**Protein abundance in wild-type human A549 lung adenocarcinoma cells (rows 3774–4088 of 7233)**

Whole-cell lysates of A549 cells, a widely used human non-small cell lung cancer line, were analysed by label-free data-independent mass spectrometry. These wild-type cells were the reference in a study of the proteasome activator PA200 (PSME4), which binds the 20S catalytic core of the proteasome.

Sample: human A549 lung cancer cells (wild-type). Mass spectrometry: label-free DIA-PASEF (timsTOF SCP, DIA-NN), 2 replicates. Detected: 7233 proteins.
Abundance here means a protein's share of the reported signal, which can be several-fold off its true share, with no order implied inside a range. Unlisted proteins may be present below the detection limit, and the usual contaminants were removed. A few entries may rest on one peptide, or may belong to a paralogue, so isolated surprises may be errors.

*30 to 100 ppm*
gene	protein_id	protein
ACAD10	Q6JQN1	Acyl-CoA dehydrogenase family member 10
ACOX1	Q15067	Peroxisomal acyl-coenzyme A oxidase 1
ADGRG6	Q86SQ4	Adhesion G-protein coupled receptor G6
ADO	Q96SZ5	2-aminoethanethiol dioxygenase
AIDA	Q96BJ3	Axin interactor, dorsalization-associated protein
AIRIM	Q9NX04	AFG2-interacting ribosome maturation factor
AKAP8L	Q9ULX6	A-kinase anchor protein 8-like
AKT1	P31749	RAC-alpha serine/threonine-protein kinase
ALDH1A3	P47895	Retinaldehyde dehydrogenase 3
ALG9	Q9H6U8	Alpha-1,2-mannosyltransferase ALG9
AMPD3	Q01432	AMP deaminase 3
ARFGAP3	Q9NP61	ADP-ribosylation factor GTPase-activating protein 3
ARHGAP12	Q8IWW6	Rho GTPase-activating protein 12
ARHGEF6	Q15052	Rho guanine nucleotide exchange factor 6
ASL	P04424	Argininosuccinate lyase
ATF2	P15336	Cyclic AMP-dependent transcription factor ATF-2
ATG5	Q9H1Y0	Autophagy protein 5
ATP5F1E	P56381	ATP synthase F(1) complex subunit epsilon, mitochondrial
ATP5MJ	P56378	ATP synthase F(0) complex subunit j, mitochondrial
ATP6V1D	Q9Y5K8	V-type proton ATPase subunit D
ATXN7L3	Q14CW9	Ataxin-7-like protein 3
AUH	Q13825	Methylglutaconyl-CoA hydratase, mitochondrial
B4GALT4	O60513	Beta-1,4-galactosyltransferase 4
BAG1	Q99933	BAG family molecular chaperone regulator 1
BAG5	Q9UL15	BAG family molecular chaperone regulator 5
BAK1	Q16611	Bcl-2 homologous antagonist/killer
BAZ1B	Q9UIG0	Tyrosine-protein kinase BAZ1B
BCAR1	P56945	Breast cancer anti-estrogen resistance protein 1
BCL7A	Q4VC05	B-cell CLL/lymphoma 7 protein family member A
BIN3	Q9NQY0	Bridging integrator 3
BORCS5	Q969J3	BLOC-1-related complex subunit 5
C1GALT1	Q9NS00	Glycoprotein-N-acetylgalactosamine 3-beta-galactosyltransferase 1
CAB39L	Q9H9S4	Calcium-binding protein 39-like
CACNA2D1	P54289	Voltage-dependent calcium channel subunit alpha-2/delta-1
CAMSAP1	Q5T5Y3	Calmodulin-regulated spectrin-associated protein 1
CARD19	Q96LW7	Caspase recruitment domain-containing protein 19
CASKIN1	Q8WXD9	Caskin-1
CASP8	Q14790	Caspase-8
CC2D1A	Q6P1N0	Coiled-coil and C2 domain-containing protein 1A
CCDC127	Q96BQ5	Coiled-coil domain-containing protein 127
CCDC90B	Q9GZT6	Coiled-coil domain-containing protein 90B, mitochondrial
CCND1	P24385	G1/S-specific cyclin-D1
CD38	P28907	ADP-ribosyl cyclase/cyclic ADP-ribose hydrolase 1
CDK5RAP1	Q96SZ6	Mitochondrial tRNA methylthiotransferase CDK5RAP1
CHD3	Q12873	Chromodomain-helicase-DNA-binding protein 3
CHD4	Q14839	Chromodomain-helicase-DNA-binding protein 4
CHTOP	Q9Y3Y2	Chromatin target of PRMT1 protein
CISD2	Q8N5K1	CDGSH iron-sulfur domain-containing protein 2
CKB	P12277	Creatine kinase B-type
CLGN	O14967	Calmegin
CLP1	Q92989	Polyribonucleotide 5'-hydroxyl-kinase Clp1
CLUAP1	Q96AJ1	Clusterin-associated protein 1
CMC2	Q9NRP2	COX assembly mitochondrial protein 2 homolog
CMTM4	Q8IZR5	CKLF-like MARVEL transmembrane domain-containing protein 4
CNNM4	Q6P4Q7	Metal transporter CNNM4
CNOT10	Q9H9A5	CCR4-NOT transcription complex subunit 10
CNOT2	Q9NZN8	CCR4-NOT transcription complex subunit 2
CNTN1	Q12860	Contactin-1
COG2	Q14746	Conserved oligomeric Golgi complex subunit 2
COG7	P83436	Conserved oligomeric Golgi complex subunit 7
COG8	Q96MW5	Conserved oligomeric Golgi complex subunit 8
COMMD1	Q8N668	COMM domain-containing protein 1
COPRS	Q9NQ92	Coordinator of PRMT5 and differentiation stimulator
COQ10B	Q9H8M1	Coenzyme Q-binding protein COQ10 homolog B, mitochondrial
COQ3	Q9NZJ6	Ubiquinone biosynthesis O-methyltransferase, mitochondrial
CPLX2	Q6PUV4	Complexin-2
CRADD	P78560	Death domain-containing protein CRADD
CRYZL1	O95825	Quinone oxidoreductase-like protein 1
CSNK1A1	P48729	Casein kinase I isoform alpha
CTDP1	Q9Y5B0	RNA polymerase II subunit A C-terminal domain phosphatase
CTPS2	Q9NRF8	CTP synthase 2
CTU2	Q2VPK5	Cytoplasmic tRNA 2-thiolation protein 2
CYP1B1	Q16678	Cytochrome P450 1B1
DCK	P27707	Deoxycytidine kinase
DDI1	Q8WTU0	Protein DDI1 homolog 1
DDTL	A6NHG4	D-dopachrome decarboxylase-like protein
DDX20	Q9UHI6	Probable ATP-dependent RNA helicase DDX20
DECR2	Q9NUI1	Peroxisomal 2,4-dienoyl-CoA reductase [(3E)-enoyl-CoA-producing]
DGKD	Q16760	Diacylglycerol kinase delta
DIPK1B	Q5VUD6	Divergent protein kinase domain 1B
DNAJC13	O75165	DnaJ homolog subfamily C member 13
DNAJC5	Q9H3Z4	DnaJ homolog subfamily C member 5
DNM3	Q9UQ16	Dynamin-3
DPH6	Q7L8W6	Diphthine--ammonia ligase
DPY19L1	Q2PZI1	Protein C-mannosyl-transferase DPY19L1
DUS2	Q9NX74	tRNA-dihydrouridine(20) synthase [NAD(P)+]-like
EBNA1BP2	Q99848	Probable rRNA-processing protein EBP2
EFR3A	Q14156	Protein EFR3 homolog A
EHBP1L1	Q8N3D4	EH domain-binding protein 1-like protein 1
EIF2D	P41214	Eukaryotic translation initiation factor 2D
EIF4E1B	A6NMX2	Eukaryotic translation initiation factor 4E type 1B
ELL2	O00472	RNA polymerase II elongation factor ELL2
ELP5	Q8TE02	Elongator complex protein 5
EML3	Q32P44	Echinoderm microtubule-associated protein-like 3
ENDOD1	O94919	Endonuclease domain-containing 1 protein
EPS8	Q12929	Epidermal growth factor receptor kinase substrate 8
ERBIN	Q96RT1	Erbin
ERCC4	Q92889	DNA repair endonuclease XPF
ERI1	Q8IV48	3'-5' exoribonuclease 1
EXD2	Q9NVH0	Exonuclease 3'-5' domain-containing protein 2
EXOSC1	Q9Y3B2	Exosome complex component CSL4
FAM169A	Q9Y6X4	Soluble lamin-associated protein of 75 kDa
FAM241B	Q96D05	Protein FAM241B
FERMT1	Q9BQL6	Fermitin family homolog 1
FIBP	O43427	Acidic fibroblast growth factor intracellular-binding protein
FKBP2	P26885	Peptidyl-prolyl cis-trans isomerase FKBP2
FNBP4	Q8N3X1	Formin-binding protein 4
FTSJ1	Q9UET6	tRNA (cytidine(32)/guanosine(34)-2'-O)-methyltransferase
FUCA1	P04066	Tissue alpha-L-fucosidase
GALK2	Q01415	N-acetylgalactosamine kinase
GALNT10	Q86SR1	Polypeptide N-acetylgalactosaminyltransferase 10
GALNT13	Q8IUC8	Polypeptide N-acetylgalactosaminyltransferase 13
GDE1	Q9NZC3	Glycerophosphodiester phosphodiesterase 1
GGA3	Q9NZ52	ADP-ribosylation factor-binding protein GGA3
GJA1	P17302	Gap junction alpha-1 protein
GLA	P06280	Alpha-galactosidase A
GLIPR2	Q9H4G4	Golgi-associated plant pathogenesis-related protein 1
GNB2	P62879	Guanine nucleotide-binding protein G(I)/G(S)/G(T) subunit beta-2
GOLM1	Q8NBJ4	Golgi membrane protein 1
GPX4	P36969	Phospholipid hydroperoxide glutathione peroxidase GPX4
GTF3C1	Q12789	General transcription factor 3C polypeptide 1
GTF3C5	Q9Y5Q8	General transcription factor 3C polypeptide 5
GULP1	Q9UBP9	PTB domain-containing engulfment adapter protein 1
GUSB	P08236	Beta-glucuronidase
H1-1	Q02539	Histone H1.1
H6PD	O95479	GDH/6PGL endoplasmic bifunctional protein
HDGFL3	Q9Y3E1	Hepatoma-derived growth factor-related protein 3
HEATR3	Q7Z4Q2	HEAT repeat-containing protein 3
HLA-A	P04439	HLA class I histocompatibility antigen, A alpha chain
HLA-G	P17693	HLA class I histocompatibility antigen, alpha chain G
HMGN1	P05114	Non-histone chromosomal protein HMG-14
HOMER2	Q9NSB8	Homer protein homolog 2
HSPB6	O14558	Heat shock protein beta-6
IFIT5	Q13325	Interferon-induced protein with tetratricopeptide repeats 5
IGSF8	Q969P0	Immunoglobulin superfamily member 8
IKBKB	O14920	Inhibitor of nuclear factor kappa-B kinase subunit beta
IKBKG	Q9Y6K9	NF-kappa-B essential modulator
INTS9	Q9NV88	Integrator complex subunit 9
IRF6	O14896	Interferon regulatory factor 6
ITPR2	Q14571	Inositol 1,4,5-trisphosphate-gated calcium channel ITPR2
ITPRID2	P28290	Protein ITPRID2
KDM7A	Q6ZMT4	Lysine-specific demethylase 7A
KIDINS220	Q9ULH0	Kinase D-interacting substrate of 220 kDa
LAMA1	P25391	Laminin subunit alpha-1
LAMTOR2	Q9Y2Q5	Ragulator complex protein LAMTOR2
LIG1	P18858	DNA ligase 1
LMF1	Q96S06	Lipase maturation factor 1
LPCAT2	Q7L5N7	Lysophosphatidylcholine acyltransferase 2
LRRC40	Q9H9A6	Leucine-rich repeat-containing protein 40
LRRC57	Q8N9N7	Leucine-rich repeat-containing protein 57
LSM4	Q9Y4Z0	U6 snRNA-associated Sm-like protein LSm4
MAN2B1	O00754	Lysosomal alpha-mannosidase
MAP4K5	Q9Y4K4	Mitogen-activated protein kinase kinase kinase kinase 5
MAP7D3	Q8IWC1	MAP7 domain-containing protein 3
MBNL3	Q9NUK0	Muscleblind-like protein 3
MECR	Q9BV79	Enoyl-[acyl-carrier-protein] reductase, mitochondrial
MEF2D	Q14814	Myocyte-specific enhancer factor 2D
MET	P08581	Hepatocyte growth factor receptor
METTL14	Q9HCE5	N(6)-adenosine-methyltransferase non-catalytic subunit METTL14
MFGE8	Q08431	Lactadherin
MIF4GD	A9UHW6	MIF4G domain-containing protein
MIOS	Q9NXC5	GATOR2 complex protein MIOS
MOCOS	Q96EN8	Molybdenum cofactor sulfurase
MORF4L1	Q9UBU8	Mortality factor 4-like protein 1
MRPL42	Q9Y6G3	Large ribosomal subunit protein mL42
MRPL57	Q9BQC6	Large ribosomal subunit protein mL63
MRPS33	Q9Y291	Small ribosomal subunit protein mS33
MTA1	Q13330	Metastasis-associated protein MTA1
MTCL1	Q9Y4B5	Microtubule cross-linking factor 1
MTERF3	Q96E29	Transcription termination factor 3, mitochondrial
MTG1	Q9BT17	Mitochondrial ribosome-associated GTPase 1
MUL1	Q969V5	Mitochondrial ubiquitin ligase activator of NFKB 1
MYD88	Q99836	Myeloid differentiation primary response protein MyD88
MYO5A	Q9Y4I1	Unconventional myosin-Va
NBN	O60934	Nibrin
NCDN	Q9UBB6	Neurochondrin
NCK2	O43639	Cytoplasmic protein NCK2
NDUFB7	P17568	NADH dehydrogenase [ubiquinone] 1 beta subcomplex subunit 7
NEMP1	O14524	Nuclear envelope integral membrane protein 1
NF1	P21359	Neurofibromin
NIPBL	Q6KC79	Nipped-B-like protein
NKRF	O15226	NF-kappa-B-repressing factor
NMD3	Q96D46	60S ribosomal export protein NMD3
NMT2	O60551	Glycylpeptide N-tetradecanoyltransferase 2
NOL8	Q76FK4	Nucleolar protein 8
NR2E3	Q9Y5X4	Photoreceptor-specific nuclear receptor
NSMCE3	Q96MG7	Non-structural maintenance of chromosomes element 3 homolog
NT5DC2	Q9H857	5'-nucleotidase domain-containing protein 2
NTAQ1	Q96HA8	Protein N-terminal glutamine amidohydrolase
NUDT18	Q6ZVK8	8-oxo-dGDP phosphatase NUDT18
NUP85	Q9BW27	Nuclear pore complex protein Nup85
NXN	Q6DKJ4	Nucleoredoxin
ORAI1	Q96D31	Calcium release-activated calcium channel protein 1
OSTF1	Q92882	Osteoclast-stimulating factor 1
PALM	O75781	Paralemmin-1
PALS1	Q8N3R9	Protein PALS1
PARN	O95453	Poly(A)-specific ribonuclease PARN
PARP4	Q9UKK3	Protein mono-ADP-ribosyltransferase PARP4
PCYT2	Q99447	Ethanolamine-phosphate cytidylyltransferase
PDCD2L	Q9BRP1	Programmed cell death protein 2-like
PDCD4	Q53EL6	Programmed cell death protein 4
PDK3	Q15120	[Pyruvate dehydrogenase (acetyl-transferring)] kinase isozyme 3, mitochondrial
PDP1	Q9P0J1	[Pyruvate dehydrogenase [acetyl-transferring]]-phosphatase 1, mitochondrial
PDPK1	O15530	3-phosphoinositide-dependent protein kinase 1
PDRG1	Q9NUG6	p53 and DNA damage-regulated protein 1
PEX16	Q9Y5Y5	Peroxisomal membrane protein PEX16
PEX19	P40855	Peroxisomal biogenesis factor 19
PEX5	P50542	Peroxisomal targeting signal 1 receptor
PFKFB3	Q16875	6-phosphofructo-2-kinase/fructose-2,6-bisphosphatase 3
PLAAT3	P53816	Phospholipase A and acyltransferase 3
PLD2	O14939	Phospholipase D2
PLEKHO2	Q8TD55	Pleckstrin homology domain-containing family O member 2
PLPP6	Q8IY26	Polyisoprenoid diphosphate/phosphate phosphohydrolase PLPP6
PMF1	Q6P1K2	Polyamine-modulated factor 1
PNPLA4	P41247	Patatin-like phospholipase domain-containing protein 4
POLB	P06746	DNA polymerase beta
PPFIA1	Q13136	Liprin-alpha-1
PPP1R12C	Q9BZL4	Protein phosphatase 1 regulatory subunit 12C
PPP1R8	Q12972	Nuclear inhibitor of protein phosphatase 1
PPP2R2B	Q00005	Serine/threonine-protein phosphatase 2A 55 kDa regulatory subunit B beta isoform
PPP3R1	P63098	Calcineurin subunit B type 1
PPP4R1	Q8TF05	Serine/threonine-protein phosphatase 4 regulatory subunit 1
PPP4R3B	Q5MIZ7	Serine/threonine-protein phosphatase 4 regulatory subunit 3B
PRMT3	O60678	Protein arginine N-methyltransferase 3
PRMT7	Q9NVM4	Protein arginine N-methyltransferase 7
PRORP	O15091	Mitochondrial ribonuclease P catalytic subunit
PRRC2A	P48634	Protein PRRC2A
PTMS	P20962	Parathymosin
Q6ZSR9	Q6ZSR9	Uncharacterized protein FLJ45252
QRSL1	Q9H0R6	Glutamyl-tRNA(Gln) amidotransferase subunit A, mitochondrial
QTRT1	Q9BXR0	Queuine tRNA-ribosyltransferase catalytic subunit 1
R3HCC1L	Q7Z5L2	Coiled-coil domain-containing protein R3HCC1L
RAB12	Q6IQ22	Ras-related protein Rab-12
RABAC1	Q9UI14	Prenylated Rab acceptor protein 1
RAD21	O60216	Double-strand-break repair protein rad21 homolog
RAMAC	Q9BTL3	RNA guanine-N7 methyltransferase activating subunit
RFC3	P40938	Replication factor C subunit 3
RTF1	Q92541	RNA polymerase-associated protein RTF1 homolog
RTL8A	Q9BWD3	Retrotransposon Gag-like protein 8A
RTN4IP1	Q8WWV3	NAD(P)H oxidoreductase RTN4IP1, mitochondrial
S100A16	Q96FQ6	Protein S100-A16
SBF1	O95248	Myotubularin-related protein 5
SCARB1	Q8WTV0	Scavenger receptor class B member 1
SKIC2	Q15477	Superkiller complex protein 2
SLC25A15	Q9Y619	Mitochondrial ornithine transporter 1
SLC25A25	Q6KCM7	Mitochondrial adenyl nucleotide antiporter SLC25A25
SLC37A4	O43826	Glucose-6-phosphate exchanger SLC37A4
SMARCA1	P28370	SWI/SNF-related matrix-associated actin-dependent regulator of chromatin subfamily A member 1
SMARCB1	Q12824	SWI/SNF-related matrix-associated actin-dependent regulator of chromatin subfamily B member 1
SMC2	O95347	Structural maintenance of chromosomes protein 2
SMG6	Q86US8	Telomerase-binding protein EST1A
SMPD4	Q9NXE4	Sphingomyelin phosphodiesterase 4
SNAP47	Q5SQN1	Synaptosomal-associated protein 47
SNX8	Q9Y5X2	Sorting nexin-8
SPART	Q8N0X7	Spartin
SPAST	Q9UBP0	Spastin
SPATS2	Q86XZ4	Spermatogenesis-associated serine-rich protein 2
SPATS2L	Q9NUQ6	SPATS2-like protein
SPG7	Q9UQ90	Mitochondrial inner membrane m-AAA protease component paraplegin
SPTY2D1	Q68D10	Protein SPT2 homolog
SRGAP3	O43295	SLIT-ROBO Rho GTPase-activating protein 3
SRPK2	P78362	SRSF protein kinase 2
SRRM1	Q8IYB3	Serine/arginine repetitive matrix protein 1
SUGP1	Q8IWZ8	SURP and G-patch domain-containing protein 1
SYVN1	Q86TM6	E3 ubiquitin-protein ligase synoviolin
SZRD1	Q7Z422	SUZ RNA-binding domain-containing
TAX1BP3	O14907	Tax1-binding protein 3
TBC1D10A	Q9BXI6	TBC1 domain family member 10A
TBC1D15	Q8TC07	TBC1 domain family member 15
TEFM	Q96QE5	Transcription elongation factor, mitochondrial
TLE3	Q04726	Transducin-like enhancer protein 3
TM9SF2	Q99805	Transmembrane 9 superfamily member 2
TMED1	Q13445	Transmembrane emp24 domain-containing protein 1
TMEM135	Q86UB9	Transmembrane protein 135
TMEM201	Q5SNT2	Transmembrane protein 201
TMEM223	A0PJW6	Transmembrane protein 223
TMEM263	Q8WUH6	Transmembrane protein 263
TMEM41A	Q96HV5	Transmembrane protein 41A
TMEM51	Q9NW97	Transmembrane protein 51
TMEM87B	Q96K49	Transmembrane protein 87B
TRANK1	O15050	TPR and ankyrin repeat-containing protein 1
TRAPPC14	Q8WVR3	Trafficking protein particle complex subunit 14
TRIM4	Q9C037	E3 ubiquitin-protein ligase TRIM4
TSEN2	Q8NCE0	tRNA-splicing endonuclease subunit Sen2
TTI1	O43156	TELO2-interacting protein 1 homolog
TUBGCP3	Q96CW5	Gamma-tubulin complex component 3
TYSND1	Q2T9J0	Peroxisomal leader peptide-processing protease
UACA	Q9BZF9	Uveal autoantigen with coiled-coil domains and ankyrin repeats
UBAC2	Q8NBM4	Ubiquitin-associated domain-containing protein 2
UBE2Q1	Q7Z7E8	Ubiquitin-conjugating enzyme E2 Q1
UBQLN4	Q9NRR5	Ubiquilin-4
UPF2	Q9HAU5	Regulator of nonsense transcripts 2
USP47	Q96K76	Ubiquitin carboxyl-terminal hydrolase 47
VAV2	P52735	Guanine nucleotide exchange factor VAV2
VCPIP1	Q96JH7	Deubiquitinating protein VCPIP1
VMA12	Q8N511	Vacuolar ATPase assembly protein VMA12
VPS11	Q9H270	Vacuolar protein sorting-associated protein 11 homolog
VPS18	Q9P253	Vacuolar protein sorting-associated protein 18 homolog
VPS26B	Q4G0F5	Vacuolar protein sorting-associated protein 26B
VPS33A	Q96AX1	Vacuolar protein sorting-associated protein 33A
WASH3P	C4AMC7	Putative WAS protein family homolog 3
WDR36	Q8NI36	WD repeat-containing protein 36
WDR37	Q9Y2I8	WD repeat-containing protein 37
WDR73	Q6P4I2	Integrator complex assembly factor WDR73
WIPF2	Q8TF74	WAS/WASL-interacting protein family member 2
WWOX	Q9NZC7	WW domain-containing oxidoreductase
XAB2	Q9HCS7	Pre-mRNA-splicing factor SYF1
YAP1	P46937	Transcriptional coactivator YAP1
YEATS4	O95619	YEATS domain-containing protein 4
YTHDF1	Q9BYJ9	YTH domain-containing family protein 1
ZC3H6	P61129	Zinc finger CCCH domain-containing protein 6
ZDHHC18	Q9NUE0	Palmitoyltransferase ZDHHC18
ZFR	Q96KR1	Zinc finger RNA-binding protein
ZMAT5	Q9UDW3	Zinc finger matrin-type protein 5
ZSCAN16	Q9H4T2	Zinc finger and SCAN domain-containing protein 16